## Proteins co-purifying with Flag-tagged EZH2 from adult mouse testis nuclei

Anti-Flag immunoprecipitations were performed on testis nuclear extracts from adult knock-in mice expressing endogenously Flag-tagged EZH2 and compared with identical pull-downs from wild-type testes. EZH2 is the main catalytic subunit of Polycomb Repressive Complex 2, which deposits di- and trimethylation on histone H3 lysine 27. Proteins enriched in the tagged pull-down are candidate members or partners of EZH2-containing PRC2 in the testis.

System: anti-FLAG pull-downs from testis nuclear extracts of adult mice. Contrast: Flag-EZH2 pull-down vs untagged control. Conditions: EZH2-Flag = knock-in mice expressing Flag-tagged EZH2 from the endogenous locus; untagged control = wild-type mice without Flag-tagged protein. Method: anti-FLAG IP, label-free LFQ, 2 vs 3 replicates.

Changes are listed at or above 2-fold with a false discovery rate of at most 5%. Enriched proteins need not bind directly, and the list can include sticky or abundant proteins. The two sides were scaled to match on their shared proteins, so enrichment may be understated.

Of 533 proteins tested, 31 were enriched.

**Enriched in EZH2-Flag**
- Rbbp4 Histone-binding protein RBBP4 [33×, 2/2 agree]
- Rbm6 RNA binding motif protein 6 [4×, 2/2 agree]
- Six6os1 Protein SIX6OS1 [2.6×, 2/2 agree]
- Top2a DNA topoisomerase 2-alpha [2.4×, 2/2 agree]
- Zbtb24 Zinc finger and BTB domain-containing protein 24 [2.2×, 2/2 agree]

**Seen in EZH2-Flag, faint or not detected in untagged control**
- Suz12 Polycomb protein Suz12 [2/2 replicates]
- Ezh2 Histone-lysine N-methyltransferase EZH2 [2/2 replicates]
- Jarid2 Protein Jumonji [2/2 replicates]
- Ezh1 Histone-lysine N-methyltransferase EZH1 [2/2 replicates]
- Phf1 PHD finger protein 1 [2/2 replicates]
- F6TJE4 [2/2 replicates]
- Aebp2 Zinc finger protein AEBP2 [2/2 replicates]
- Mtf2 Metal-response element-binding transcription factor 2 [2/2 replicates]
- Ezhip EZH inhibitory protein [2/2 replicates]
- Rbbp7 Histone-binding protein RBBP7 [2/2 replicates]
- Spata31f3 Protein SPATA31F3 [2/2 replicates]
- Snrnp40 U5 small nuclear ribonucleoprotein 40 kDa protein [2/2 replicates]
- Cenpf Centromere protein F [2/2 replicates]
- Farsa Phenylalanine--tRNA ligase alpha subunit [2/2 replicates]
- Rpl39 Large ribosomal subunit protein eL39 [2/2 replicates]
- Myl6b Myosin light chain 6B [2/2 replicates]
- Eppk1 Epiplakin [2/2 replicates]
- Tsc22d4 Tsc22 domain family, member 4 [2/2 replicates]
- Cfp Properdin [2/2 replicates]
- Serpinb5 Serpin B5 [2/2 replicates]
- Trim29 Tripartite motif-containing protein 29 [2/2 replicates]
- Mdh2 Malate dehydrogenase, mitochondrial [2/2 replicates]
- Rab2a Ras-related protein Rab-2A [2/2 replicates]
- Hfm1 Probable ATP-dependent DNA helicase HFM1 [2/2 replicates]
- Lcor Ligand dependent nuclear receptor corepressor [2/2 replicates]
- Rps14 Small ribosomal subunit protein uS11 [2/2 replicates]

The strongest enrichment is for PRC2 core components (Suz12, Rbbp4, Rbbp7) together with the accessory subunits Jarid2, Aebp2, Phf1 and Mtf2. Ezhip, a cofactor named for its ability to restrain EZH1/2 activity, is also recovered. The testis contains many somatic and germ cell types, so the interactome reflects a mixture of cell populations.